PC 50:2

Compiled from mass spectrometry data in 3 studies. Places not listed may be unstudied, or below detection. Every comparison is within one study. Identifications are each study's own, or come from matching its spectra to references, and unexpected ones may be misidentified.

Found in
skeletal muscle (Danio rerio) | 1 study
HEK293T cells (Homo sapiens) | 1 study
RCC4 cells (Homo sapiens) | 1 study